Title: Shigella flexneri M90T proteome after deletion of the tRNA-modifying GTPase mnmE

MnmE is a GTPase that acts with MnmG to add a (carboxy)methylaminomethyl group to the wobble uridine of tRNAs for Arg, Gly, Leu, Gln, Glu and Lys. Loss of this modification can change how efficiently particular codons are read. Wild-type and mnmE-deleted Shigella flexneri M90T were grown in LB broth at 37 °C, and whole-cell proteomes were compared.

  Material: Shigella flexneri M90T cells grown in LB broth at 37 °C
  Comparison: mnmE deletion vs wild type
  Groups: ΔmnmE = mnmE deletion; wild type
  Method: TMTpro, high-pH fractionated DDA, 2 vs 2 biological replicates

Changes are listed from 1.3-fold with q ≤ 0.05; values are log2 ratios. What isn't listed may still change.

Of 2073 proteins tested, 138 were higher and 237 lower in “ΔmnmE” than in “wild type”.

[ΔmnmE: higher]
  yedE selenium metabolism membrane protein YedE/FdhT: +1.8, q=0.0002
  xseB exodeoxyribonuclease VII small subunit: +1.6, q=0.01
  treC alpha,alpha-phosphotrehalase: +1.6, q=0.0002
  yedF putative sulfurtransferase YedF: +1.5, q=0.009
  treB PTS trehalose transporter subunit IIBC: +1.4, q=0.0002
  EKN05_019250 hypothetical protein: +1.4, q=0.006
  actP cation/acetate symporter ActP: +1.2, q=0.001
  EKN05_006060 porin: +1.2, q=0.0006
  EKN05_024455 phosphatase PAP2 family protein: +1.1, q=0.0008
  EKN05_001780 6-phospho-beta-glucosidase: +1.1, q=0.0005
  ydgT transcription modulator YdgT: +1.0, q=0.0004
  EKN05_009630 FAD-binding oxidoreductase: +1.0, q=0.0006
  ftnA non-heme ferritin: +1.0, q=0.003
  sdhD succinate dehydrogenase membrane anchor subunit: +0.9, q=0.0007
  EKN05_009625 4-aminobutyrate transaminase: +0.9, q=0.0008
  trpR trp operon repressor: +0.9, q=0.005
  EKN05_018200 DUF485 domain-containing protein: +0.9, q=0.002
  EKN05_014980 (Fe-S)-binding protein: +0.9, q=0.0004
  EKN05_021175 dicarboxylate/amino acid:cation symporter: +0.9, q=0.0004
  stpA DNA-binding protein StpA: +0.8, q=0.0008
  lldP L-lactate permease: +0.8, q=0.0006
  relB type II toxin-antitoxin system antitoxin RelB: +0.8, q=0.04
  mnmG tRNA uridine-5-carboxymethylaminomethyl(34)synthesis enzyme MnmG: +0.8, q=0.0006
  phoE phosphoporin PhoE: +0.8, q=0.01
  EKN05_009990 DNA-binding transcriptional regulator H-NS: +0.8, q=0.0008
  EKN05_004755 NAD(P)-dependent oxidoreductase: +0.8, q=0.0009
  sdhA succinate dehydrogenase flavoprotein subunit: +0.8, q=0.0006
  lrhA transcriptional regulator LrhA: +0.8, q=0.0006
  EKN05_017550 HlyC/CorC family transporter: +0.8, q=0.0006
  sodB superoxide dismutase: +0.7, q=0.001
  traX type-F conjugative transfer system pilinacetylase TraX: +0.7, q=0.001
  EKN05_023110 DEAD/DEAH family ATP-dependent RNA helicase: +0.7, q=0.0006
  zapB septal ring assembly protein ZapB: +0.7, q=0.002
  yciH stress response translation initiation inhibitorYciH: +0.7, q=0.0006
  tsaC L-threonylcarbamoyladenylate synthase type 1TsaC: +0.7, q=0.0009
  EKN05_011725 DUF882 domain-containing protein: +0.7, q=0.001
  cspA RNA chaperone/antiterminator CspA: +0.7, q=0.002
  EKN05_006930 hypothetical protein: +0.7, q=0.004
  EKN05_023490 DUF1778 domain-containing protein: +0.7, q=0.001
  kgtP alpha-ketoglutarate permease: +0.7, q=0.004
  mglA galactose/methyl galactoside ABC transporterATP-binding protein MglA: +0.6, q=0.0008
  sucA 2-oxoglutarate dehydrogenase E1 component: +0.6, q=0.001
  EKN05_007975 fumarate hydratase: +0.6, q=0.0008
  odhB 2-oxoglutarate dehydrogenase complexdihydrolipoyllysine-residue succinyltransferase: +0.6, q=0.0008
  rplL 50S ribosomal protein L7/L12: +0.6, q=0.02
  ompF Outer membrane porin F: +0.6, q=0.0008
  emrR multidrug efflux transporter EmrABtranscriptional repressor EmrR: +0.6, q=0.0008
  aroE shikimate dehydrogenase: +0.6, q=0.0008
  EKN05_022825 N-acetylmannosamine-6-phosphate 2-epimerase: +0.6, q=0.0008
  EKN05_011410 tyrosine-protein kinase: +0.6, q=0.004
  EKN05_013085 molecular chaperone HscC: +0.6, q=0.001
  EKN05_023740 DUF1778 domain-containing protein: +0.6, q=0.0008
  rbfA 30S ribosome-binding factor RbfA: +0.6, q=0.0009
  EKN05_006460 hypothetical protein: +0.6, q=0.008
  ydjY protein YdjY: +0.6, q=0.003
  EKN05_018380 class I fumarate hydratase: +0.6, q=0.0009
  EKN05_022280 protein SlyX: +0.6, q=0.04
  EKN05_010960 recombinase family protein: +0.6, q=0.006
  EKN05_023000: +0.5, q=0.001
  EKN05_000655 YggU family protein: +0.5, q=0.001
  dauA C4-dicarboxylic acid transporter DauA: +0.5, q=0.001
  EKN05_017475 3-ketoacyl-ACP reductase: +0.5, q=0.002
  eptB kdo(2)-lipid A phosphoethanolamine7''-transferase: +0.5, q=0.001
  EKN05_016535 carnitinyl-CoA dehydratase: +0.5, q=0.003
  puuC aldehyde dehydrogenase PuuC: +0.5, q=0.003
  EKN05_011775 protein YcaR: +0.5, q=0.008
  dkgB 2,5-didehydrogluconate reductase DkgB: +0.5, q=0.001
  tatB Sec-independent protein translocase subunit TatB: +0.5, q=0.007
  cptA phosphoethanolamine transferase CptA: +0.5, q=0.001
  EKN05_013430 succinate dehydrogenase iron-sulfur subunit: +0.5, q=0.003
  EKN05_014690 nucleoside-specific channel-forming protein Tsx: +0.5, q=0.001
  rluB 23S rRNA pseudouridine(2605) synthase RluB: +0.5, q=0.001
  cybC cytochrome b562: +0.5, q=0.006
  EKN05_022770 DUF1043 family protein: +0.5, q=0.005
  cpoB cell division protein CpoB: +0.5, q=0.01
  lpxT Kdo(2)-lipid A phosphotransferase: +0.5, q=0.001
  chbA PTS N,N'-diacetylchitobiose transporter subunitIIA: +0.5, q=0.004
  nrdG anaerobic ribonucleoside-triphosphatereductase-activating protein: +0.5, q=0.003
  mdtK multidrug efflux MATE transporter MdtK: +0.5, q=0.001
  EKN05_003565 putative DNA-binding transcriptional regulator: +0.5, q=0.001
  EKN05_012220 transporter: +0.5, q=0.001
  qseG two-component system QseEF-associated lipoproteinQseG: +0.5, q=0.001
  EKN05_000435 TIGR00645 family protein: +0.5, q=0.001
  hscB co-chaperone HscB: +0.5, q=0.001
  EKN05_023585 hypothetical protein: +0.5, q=0.001
  EKN05_008650 DUF481 domain-containing protein: +0.5, q=0.006
  cdd cytidine deaminase: +0.5, q=0.001
  fis DNA-binding transcriptional regulator Fis: +0.5, q=0.001
  EKN05_020570 thioesterase family protein: +0.5, q=0.002
  EKN05_002330 XRE family transcriptional regulator: +0.5, q=0.003
  etp protein-tyrosine-phosphatase Etp: +0.5, q=0.002
  EKN05_004950 damage-inducible protein DinI: +0.5, q=0.001
  rcsB transcriptional regulator RcsB: +0.5, q=0.001
  priA primosomal protein N': +0.5, q=0.001
  EKN05_013240 LexA regulated protein: +0.5, q=0.001
  EKN05_000650 XTP/dITP diphosphatase: +0.5, q=0.002
  EKN05_019100 3-dehydro-L-gulonate 2-dehydrogenase: +0.5, q=0.001
  EKN05_017820 N-acetylneuraminate epimerase: +0.5, q=0.003
  hybA hydrogenase 2 operon protein HybA: +0.5, q=0.005
  dnaT primosomal protein DnaT: +0.5, q=0.01
  murQ N-acetylmuramic acid 6-phosphate etherase: +0.5, q=0.001
  lysS lysine--tRNA ligase: +0.5, q=0.001
  kdsC 3-deoxy-manno-octulosonate-8-phosphatase KdsC: +0.5, q=0.006
  iadA beta-aspartyl-peptidase: +0.4, q=0.002
  caiC crotonobetaine/carnitine-CoA ligase: +0.4, q=0.003
  ibpB heat shock chaperone IbpB: +0.4, q=0.002
  deoC deoxyribose-phosphate aldolase: +0.4, q=0.002
  hupB DNA-binding protein HU-beta: +0.4, q=0.02
  yciA acyl-CoA thioester hydrolase YciA: +0.4, q=0.002
  cysB HTH-type transcriptional regulator CysB: +0.4, q=0.002
  sucC ADP-forming succinate--CoA ligase subunit beta: +0.4, q=0.007
  EKN05_016025 RNA polymerase-binding transcription factor DksA: +0.4, q=0.002
  EKN05_011350 addiction module toxin, GnsA/GnsB family: +0.4, q=0.002
  thrS threonine--tRNA ligase: +0.4, q=0.002
  atpC F0F1 ATP synthase subunit epsilon: +0.4, q=0.002
  rpoZ DNA-directed RNA polymerase subunit omega: +0.4, q=0.004
  cra catabolite repressor/activator: +0.4, q=0.002
  ydcY DUF2526 domain-containing protein: +0.4, q=0.002
  EKN05_014795 AroM family protein: +0.4, q=0.003
  fabD ACP S-malonyltransferase: +0.4, q=0.002
  EKN05_014505 trigger factor: +0.4, q=0.002
  hybG hydrogenase 2 maturation protein: +0.4, q=0.003
  aroK shikimate kinase AroK: +0.4, q=0.002
  EKN05_007785 HlyD family secretion protein: +0.4, q=0.002
  ratA type II toxin-antitoxin system toxin RatA: +0.4, q=0.002
  btuB TonB-dependent vitamin B12 receptor BtuB: +0.4, q=0.002
  mioC FMN-binding protein MioC: +0.4, q=0.002
  nagE PTS N-acetyl glucosamine transporter subunitIIABC: +0.4, q=0.002
  EKN05_009020 ribonuclease D: +0.4, q=0.002
  cspE transcription antiterminator/RNA stabilityregulator CspE: +0.4, q=0.002
  gltX glutamate--tRNA ligase: +0.4, q=0.002
  nanA N-acetylneuraminate lyase: +0.4, q=0.004
  yggT osmotic shock tolerance protein YggT: +0.4, q=0.002
  EKN05_005250 uridine kinase: +0.4, q=0.002
  atpF F0F1 ATP synthase subunit B: +0.4, q=0.006
  puuR HTH-type transcriptional regulator PuuR: +0.4, q=0.01
  zapA cell division protein ZapA: +0.4, q=0.01
  EKN05_006235 non-heme ferritin-like protein: +0.4, q=0.02

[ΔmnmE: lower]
  fhuA ferrichrome porin FhuA: -2.0, q=0.0002
  mnmE tRNA uridine-5-carboxymethylaminomethyl(34)synthesis GTPase MnmE: -1.7, q=0.0002
  EKN05_024790 invasin IpaA: -1.5, q=0.0002
  pyrE orotate phosphoribosyltransferase: -1.4, q=0.0002
  EKN05_022900 ribosome hibernation promoting factor: -1.4, q=0.001
  icsP omptin family outer membrane protease IcsP: -1.3, q=0.0002
  panB 3-methyl-2-oxobutanoate hydroxymethyltransferase: -1.3, q=0.0002
  gadC glutamate:gamma-aminobutyrate antiporter: -1.3, q=0.0002
  yehY glycine betaine ABC transporter permease YehY: -1.3, q=0.0008
  EKN05_007335 sulfate ABC transporter substrate-bindingprotein: -1.3, q=0.004
  nirD nitrite reductase small subunit NirD: -1.3, q=0.0004
  glpC anaerobic glycerol-3-phosphate dehydrogenasesubunit C: -1.3, q=0.0004
  glpB glycerol-3-phosphate dehydrogenase subunit GlpB: -1.2, q=0.0006
  EKN05_024800 Virulence regulon transcriptional activator VirB: -1.1, q=0.0004
  EKN05_023905 hypothetical protein: -1.1, q=0.001
  EKN05_024000 type III secretion system effectorphosphothreonine lyase: -1.1, q=0.0004
  EKN05_022185 nitrite reductase large subunit: -1.1, q=0.0008
  rlmM 23S rRNA (cytidine(2498)-2'-O)-methyltransferaseRlmM: -1.1, q=0.0004
  osmF glycine betaine ABC transporter substrate-bindingprotein OsmF: -1.0, q=0.0004
  EKN05_011930 hydrolase: -1.0, q=0.0004
  EKN05_007420 glutamate decarboxylase: -1.0, q=0.0004
  pdxY pyridoxal kinase PdxY: -1.0, q=0.0004
  EKN05_018980 glutamate decarboxylase: -1.0, q=0.0004
  EKN05_012625 kinase inhibitor: -1.0, q=0.0004
  EKN05_008315 DUF1161 domain-containing protein: -1.0, q=0.03
  dhaK dihydroxyacetone kinase subunit DhaK: -1.0, q=0.0004
  EKN05_000830 phosphoglycerate kinase: -1.0, q=0.0004
  ipaD type III secretion system needle tip complexprotein IpaD: -1.0, q=0.0004
  adhE bifunctional acetaldehyde-CoA/alcoholdehydrogenase: -0.9, q=0.0007
  fhuC Fe3+-hydroxamate ABC transporter ATP-bindingprotein FhuC: -0.9, q=0.0004
  gadW acid resistance transcriptional activator GadW: -0.9, q=0.0009
  EKN05_024040 phosphatase PAP2 family protein: -0.9, q=0.0007
  EKN05_023710 hypothetical protein: -0.9, q=0.0004
  EKN05_012155 arginine ABC transporter substrate-bindingprotein: -0.9, q=0.0004
  slp outer membrane lipoprotein Slp: -0.9, q=0.001
  EKN05_024675 EscV/YscV/HrcV family type III secretion systemexport apparatus protein: -0.9, q=0.0004
  osmC peroxiredoxin OsmC: -0.9, q=0.0004
  EKN05_009190 DUF1480 family protein: -0.9, q=0.003
  EKN05_000895 D-3-phosphoglycerate dehydrogenase: -0.9, q=0.0004
  EKN05_024725 type III secretion system needle complex protein: -0.9, q=0.01
  osmE osmotically-inducible lipoprotein OsmE: -0.9, q=0.0004
  EKN05_004040 YfbU family protein: -0.9, q=0.0004
  EKN05_018105 quinone oxidoreductase: -0.9, q=0.0005
  narJ nitrate reductase molybdenum cofactor assemblychaperone: -0.9, q=0.0004
  EKN05_007155 VOC family protein: -0.9, q=0.0004
  argC N-acetyl-gamma-glutamyl-phosphate reductase: -0.8, q=0.001
  EKN05_024840 hypothetical protein: -0.8, q=0.0005
  tdcD propionate kinase: -0.8, q=0.0008
  EKN05_016815 YjjI family glycine radical enzyme: -0.8, q=0.001
  EKN05_024445 type II toxin-antitoxin system RelB/DinJ familyantitoxin: -0.8, q=0.001
  lysA diaminopimelate decarboxylase: -0.8, q=0.0008
  EKN05_007295 nitrate reductase subunit alpha: -0.8, q=0.001
  EKN05_019400 UDP-glucose--(galactosyl) LPSalpha1,2-glucosyltransferase: -0.8, q=0.0006
  pflB formate C-acetyltransferase: -0.8, q=0.002
  EKN05_021155 AsmA family protein: -0.8, q=0.0006
  flhA formate hydrogenlyase transcriptional activatorFlhA: -0.8, q=0.001
  narH nitrate reductase subunit beta: -0.8, q=0.0006
  gadX DNA-binding transcriptional regulator GadX: -0.8, q=0.0007
  EKN05_024780 IpaC/SipC family type III secretion systemeffector: -0.8, q=0.0006
  EKN05_019665 lysine 6-monooxygenase: -0.8, q=0.0008
  tdcE 2-ketobutyrate formate-lyase/pyruvateformate-lyase: -0.8, q=0.0006
  poxB ubiquinone-dependent pyruvate dehydrogenase: -0.7, q=0.0006
  ghrB glyoxylate/hydroxypyruvate reductase GhrB: -0.7, q=0.0006
  fruK 1-phosphofructokinase: -0.7, q=0.0006
  msrA peptide-methionine (S)-S-oxide reductase MsrA: -0.7, q=0.0007
  pheA bifunctional chorismate mutase/prephenatedehydratase: -0.7, q=0.0006
  EKN05_010045 nitrate reductase subunit alpha: -0.7, q=0.0006
  dhaM dihydroxyacetone kinase subunit DhaM: -0.7, q=0.0006
  EKN05_008865 NADP-specific glutamate dehydrogenase: -0.7, q=0.001
  yehX glycine betaine ABC transporter ATP bindingprotein YehX: -0.7, q=0.001
  hyaB Ni/Fe-hydrogenase large subunit: -0.7, q=0.001
  yhjD inner membrane protein YhjD: -0.7, q=0.001
  EKN05_023985 hypothetical protein: -0.7, q=0.001
  pfkA 6-phosphofructokinase: -0.7, q=0.0007
  ldhA D-lactate dehydrogenase: -0.7, q=0.0007
  sodA superoxide dismutase: -0.7, q=0.0007
  hdeB acid-activated periplasmic chaperone HdeB: -0.7, q=0.03
  bioD ATP-dependent dethiobiotin synthetase BioD: -0.7, q=0.006
  dkgA 2,5-didehydrogluconate reductase DkgA: -0.7, q=0.0007
  argH argininosuccinate lyase: -0.7, q=0.0007
  yghU glutathione-dependent disulfide-bondoxidoreductase: -0.7, q=0.0008
  malP maltodextrin phosphorylase: -0.7, q=0.0007
  yajO 1-deoxyxylulose-5-phosphate synthase YajO: -0.7, q=0.0007
  EKN05_019575 tetratricopeptide repeat protein: -0.7, q=0.0007
  gcvT glycine cleavage system aminomethyltransferaseGcvT: -0.7, q=0.0007
  EKN05_024625 hypothetical protein: -0.7, q=0.002
  dhaL dihydroxyacetone kinase ADP-binding subunit DhaL: -0.6, q=0.001
  EKN05_014770 fructokinase: -0.6, q=0.0008
  EKN05_001480 integrase: -0.6, q=0.001
  argE acetylornithine deacetylase: -0.6, q=0.0008
  EKN05_008760 ATP-independent periplasmic protein-refoldingchaperone: -0.6, q=0.0008
  groES co-chaperone GroES: -0.6, q=0.0008
  yieH 6-phosphogluconate phosphatase: -0.6, q=0.001
  osmY molecular chaperone OsmY: -0.6, q=0.0008
  spaM surface presentation of antigens protein SpaM: -0.6, q=0.0008
  lrp leucine-responsive transcriptional regulator Lrp: -0.6, q=0.0008
  arnB UDP-4-amino-4-deoxy-L-arabinose aminotransferase: -0.6, q=0.001
  smpB SsrA-binding protein SmpB: -0.6, q=0.001
  amn AMP nucleosidase: -0.6, q=0.0008
  EKN05_024755 Virulence protein IcsB: -0.6, q=0.0008
  glgA glycogen synthase GlgA: -0.6, q=0.0008
  EKN05_024645 EscR/YscR/HrcR family type III secretion systemexport apparatus protein: -0.6, q=0.007
  EKN05_019570 DUF4102 domain-containing protein: -0.6, q=0.001
  gcvP aminomethyl-transferring glycine dehydrogenase: -0.6, q=0.0008
  EKN05_004640 fused PTS fructose transporter subunit IIA/HPrprotein: -0.6, q=0.0008
  EKN05_001380 DUF2799 domain-containing protein: -0.6, q=0.003
  EKN05_021875 glycerol-3-phosphate dehydrogenase: -0.6, q=0.001
  sitB iron/manganese ABC transporter ATP-bindingprotein SitB: -0.6, q=0.001
  EKN05_024760 chaperone protein IpgA: -0.6, q=0.0008
  nadE ammonia-dependent NAD(+) synthetase: -0.6, q=0.0008
  glpA anaerobic glycerol-3-phosphate dehydrogenasesubunit A: -0.6, q=0.0008
  sipB type III secretion system needle tip complexprotein SipB: -0.6, q=0.0009
  amyA alpha-amylase: -0.6, q=0.0009
  speB agmatinase: -0.6, q=0.0009
  EKN05_002815 serine hydroxymethyltransferase: -0.6, q=0.0009
  rfbC dTDP-4-dehydrorhamnose 3,5-epimerase: -0.6, q=0.0009
  dhaR PTS-dependent dihydroxyacetone kinase operontranscriptional regulator DhaR: -0.6, q=0.01
  kbp potassium binding protein Kbp: -0.6, q=0.001
  EKN05_019200 aldehyde dehydrogenase: -0.6, q=0.0009
  EKN05_017970 glucose-6-phosphate isomerase: -0.6, q=0.001
  EKN05_017330 succinate dehydrogenase/fumarate reductaseiron-sulfur subunit: -0.6, q=0.01
  EKN05_008845 sulfurtransferase: -0.6, q=0.002
  EKN05_012420 DNA starvation/stationary phase protectionprotein: -0.6, q=0.001
  ilvC ketol-acid reductoisomerase: -0.6, q=0.001
  mpaA murein tripeptide amidase MpaA: -0.6, q=0.001
  metE 5-methyltetrahydropteroyltriglutamate--homocysteineS-methyltransferase: -0.6, q=0.001
  ansB L-asparaginase 2: -0.6, q=0.03
  sufE cysteine desulfuration protein SufE: -0.6, q=0.001
  EKN05_024005 ShET2/EspL2 family type III secretion systemeffector toxin: -0.6, q=0.009
  ahr NADPH-dependent aldehyde reductase Ahr: -0.6, q=0.001
  proC pyrroline-5-carboxylate reductase: -0.6, q=0.001
  fruA PTS fructose transporter subunit IIBC: -0.5, q=0.001
  EKN05_023360 DUF883 domain-containing protein: -0.5, q=0.004
  ldcC lysine decarboxylase LdcC: -0.5, q=0.001
  EKN05_023555 hypothetical protein: -0.5, q=0.002
  rlmE 23S rRNA (uridine(2552)-2'-O)-methyltransferaseRlmE: -0.5, q=0.001
  EKN05_010940 YceI family protein: -0.5, q=0.001
  EKN05_024705: -0.5, q=0.001
  EKN05_024665 FliI/YscN family ATPase: -0.5, q=0.001
  katE catalase HPII: -0.5, q=0.001
  fbaA class II fructose-bisphosphate aldolase: -0.5, q=0.001
  EKN05_002570 tRNA/rRNA methyltransferase: -0.5, q=0.001
  EKN05_007745 ribonuclease T: -0.5, q=0.002
  EKN05_011565 ribosome modulation factor: -0.5, q=0.009
  chaB putative cation transport regulator ChaB: -0.5, q=0.001
  EKN05_009520 YcjX family protein: -0.5, q=0.001
  allR HTH-type transcriptional repressor AllR: -0.5, q=0.001
  EKN05_018120 aromatic amino acid transaminase: -0.5, q=0.001
  cbpA curved DNA-binding protein: -0.5, q=0.001
  glnE bifunctional [glutamate--ammonialigase]-adenylyl-L-tyrosine: -0.5, q=0.001
  EKN05_021105 DUF1454 family protein: -0.5, q=0.001
  yegD molecular chaperone: -0.5, q=0.001
  EKN05_024680 YopN family type III secretion system gatekeepersubunit: -0.5, q=0.001
  EKN05_011765 hypothetical protein: -0.5, q=0.001
  macB macrolide ABC transporter ATP-binding: -0.5, q=0.001
  EKN05_024500 autotransporter outer membrane beta-barreldomain-containing protein: -0.5, q=0.001
  EKN05_012030 MacA family efflux pump subunit: -0.5, q=0.001
  panM aspartate 1-decarboxylase autocleavage activatorPanM: -0.5, q=0.001
  fabI enoyl-ACP reductase FabI: -0.5, q=0.001
  EKN05_005895 IS3 family transposase: -0.5, q=0.006
  serC 3-phosphoserine/phosphohydroxythreoninetransaminase: -0.5, q=0.001
  EKN05_004590 ABC transporter substrate-binding protein: -0.5, q=0.001
  metC cystathionine beta-lyase: -0.5, q=0.001
  glgX glycogen debranching protein GlgX: -0.5, q=0.001
  guaC GMP reductase: -0.5, q=0.001
  EKN05_014300 acetyl esterase: -0.5, q=0.001
  EKN05_024650 surface presentation of antigens protein SpaO: -0.5, q=0.001
  clsB cardiolipin synthase ClsB: -0.5, q=0.006
  pyrI aspartate carbamoyltransferase regulatorysubunit: -0.5, q=0.001
  EKN05_009475 alpha/beta hydrolase: -0.5, q=0.002
  purC phosphoribosylaminoimidazolesuccinocarboxamidesynthase: -0.5, q=0.001
  pyrH UMP kinase: -0.5, q=0.004
  selB selenocysteinyl-tRNA-specific translationelongation factor SelB: -0.5, q=0.001
  EKN05_014250 glutaminase: -0.5, q=0.001
  gpmM 2,3-bisphosphoglycerate-independentphosphoglycerate mutase: -0.5, q=0.001
  gltB glutamate synthase large subunit: -0.5, q=0.001
  moaA GTP 3',8-cyclase MoaA: -0.5, q=0.005
  dsbA thiol:disulfide interchange protein DsbA: -0.5, q=0.001
  pykF pyruvate kinase PykF: -0.5, q=0.001
  panC pantoate--beta-alanine ligase: -0.5, q=0.001
  ilvI acetolactate synthase 3 large subunit: -0.5, q=0.002
  EKN05_005165 DUF1508 domain-containing protein: -0.5, q=0.001
  EKN05_022220 aspartate aminotransferase family protein: -0.5, q=0.002
  EKN05_018810 AraC family transcriptional regulator: -0.5, q=0.002
  malQ 4-alpha-glucanotransferase: -0.5, q=0.001
  glgB 1,4-alpha-glucan branching enzyme: -0.5, q=0.001
  EKN05_014685 DUF3251 domain-containing protein: -0.5, q=0.003
  hypE hydrogenase maturation carbamoyl dehydrataseHypE: -0.5, q=0.002
  EKN05_009095 PTS mannose transporter subunit IID: -0.5, q=0.006
  EKN05_017760 DUF853 domain-containing protein: -0.5, q=0.002
  ribB 3,4-dihydroxy-2-butanone-4-phosphate synthase: -0.4, q=0.002
  EKN05_010195 alpha,alpha-trehalase: -0.4, q=0.002
  ilvA threonine ammonia-lyase, biosynthetic: -0.4, q=0.002
  argB acetylglutamate kinase: -0.4, q=0.002
  EKN05_023130 U32 family peptidase: -0.4, q=0.02
  aceA isocitrate lyase: -0.4, q=0.007
  EKN05_012560 Bax inhibitor-1/YccA family protein: -0.4, q=0.003
  curA NADPH-dependent curcumin/dihydrocurcuminreductase: -0.4, q=0.002
  cca fused tRNA nucleotidyltransferase/2',3'-cyclic: -0.4, q=0.002
  EKN05_001240 amino-acid N-acetyltransferase: -0.4, q=0.002
  tpiA triose-phosphate isomerase: -0.4, q=0.002
  glnB nitrogen regulatory protein P-II: -0.4, q=0.002
  argG argininosuccinate synthase: -0.4, q=0.002
  otsB trehalose-phosphatase: -0.4, q=0.002
  EKN05_010785 septum formation inhibitor Maf: -0.4, q=0.002
  hypB hydrogenase nickel incorporation protein HypB: -0.4, q=0.006
  pheT phenylalanine--tRNA ligase subunit beta: -0.4, q=0.002
  EKN05_021860 glycogen phosphorylase: -0.4, q=0.002
  feoB Fe(2+) transporter permease subunit FeoB: -0.4, q=0.002
  EKN05_013050 zinc ribbon-containing protein: -0.4, q=0.008
  yghA NADP(+)-dependent aldehyde reductase: -0.4, q=0.002
  EKN05_021060 6-N-hydroxylaminopurine resistance protein: -0.4, q=0.002
  EKN05_018135 YjbQ family protein: -0.4, q=0.003
  EKN05_019660 IucA/IucC family siderophore biosynthesisprotein: -0.4, q=0.009
  EKN05_023120 LLM class flavin-dependent oxidoreductase: -0.4, q=0.002
  wrbA NAD(P)H:quinone oxidoreductase: -0.4, q=0.002
  ilvD dihydroxy-acid dehydratase: -0.4, q=0.002
  dppA dipeptide ABC transporter substrate-bindingprotein DppA: -0.4, q=0.002
  arsC arsenate reductase (glutaredoxin): -0.4, q=0.004
  purF amidophosphoribosyltransferase: -0.4, q=0.002
  ygjG putrescine aminotransferase: -0.4, q=0.002
  EKN05_008980 D-hexose-6-phosphate mutarotase: -0.4, q=0.002
  EKN05_008580 glutathione peroxidase: -0.4, q=0.002
  chaA sodium-potassium/proton antiporter ChaA: -0.4, q=0.006
  pepT peptidase T: -0.4, q=0.003
  EKN05_024670 surface presentation of antigens protein SpaK: -0.4, q=0.002
  EKN05_003955 IS3-like element IS2 family transposase: -0.4, q=0.002
  gapA glyceraldehyde-3-phosphate dehydrogenase: -0.4, q=0.002
  glpX class II fructose-bisphosphatase: -0.4, q=0.002
  ilvE branched-chain-amino-acid transaminase: -0.4, q=0.002
  potF spermidine/putrescine ABC transportersubstrate-binding protein PotF: -0.4, q=0.002
  glgC glucose-1-phosphate adenylyltransferase: -0.4, q=0.002
  nfsB oxygen-insensitive NAD(P)H nitroreductase: -0.4, q=0.002
  EKN05_004695 YeiH family protein: -0.4, q=0.007
  ltaE low-specificity L-threonine aldolase: -0.4, q=0.002
  EKN05_000500 bifunctional glutathionylspermidine: -0.4, q=0.002
  aroA 3-phosphoshikimate 1-carboxyvinyltransferase: -0.4, q=0.003

Several virulence plasmid proteins are lower, among them the regulator VirB, the invasin IpaA, the needle-tip protein IpaD, the protease IcsP and a phosphothreonine lyase effector. The acid-resistance proteins GadC and glutamate decarboxylase also fall, while trehalose uptake and breakdown proteins (TreB, TreC) rise. MnmG, the partner enzyme, is higher in the mutant.